== Ribosome maturation factor RimP (rimP), Zymomonas mobilis ==

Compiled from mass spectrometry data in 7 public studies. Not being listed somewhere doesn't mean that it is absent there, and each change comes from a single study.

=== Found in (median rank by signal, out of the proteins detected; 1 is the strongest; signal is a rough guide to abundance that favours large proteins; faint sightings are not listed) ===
cultured cells — no. 550 of 1500 (7 studies, 360 to 920)

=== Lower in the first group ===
cellobiose-adapted growth vs glucose growth, in cell pellets of Zymomonas mobilis ZM4 expressing Caulobacter crescentus glycosyl hydrolase GH3: 3.5× (n=3)
sucrose-adapted growth vs glucose growth, in cell pellets of Zymomonas mobilis ZM4 expressing Caulobacter crescentus glycosyl hydrolase GH3: 2× (n=3)
cellobiose-adapted growth vs glucose growth, in extracellular fraction (culture supernatant) of Zymomonas mobilis ZM4 expressing Caulobacter crescentus glycosyl hydrolase GH3: 1.8× (n=3)
sucrose-adapted growth vs glucose growth, in extracellular fraction (culture supernatant) of Zymomonas mobilis ZM4 expressing Caulobacter crescentus glycosyl hydrolase GH3: 1.6× (n=3)
aerobic vs anaerobic growth, rich medium, stationary phase, in Zymomonas mobilis ZM4 cells grown in rich medium with glucose: 1.7× (n=3)
ammonium-limited shift to N2 fixation (2 h) vs ammonium-replete control at 2 h, in anaerobic minimal-medium cultures of Zymomonas mobilis ZM4 grown on glucose: 2.5× (n=2)
6 h vs first sample during ammonium-limited shift to N2 fixation, in anaerobic minimal-medium cultures of Zymomonas mobilis ZM4 grown on glucose: 3.6× (n=3)
0.6 M ethanol vs untreated minimal medium, in Zymomonas mobilis ZM4 cultures grown anaerobically: 1.6× (n=3)
0.8 M ethanol vs untreated minimal medium, in Zymomonas mobilis ZM4 cultures grown anaerobically: 2× (n=3)
0.1 M isobutanol vs untreated minimal medium, in Zymomonas mobilis ZM4 cultures grown anaerobically: 1.6× (n=4)
0.15 M isobutanol vs untreated minimal medium, in Zymomonas mobilis ZM4 cultures grown anaerobically: 2.4× (n=4)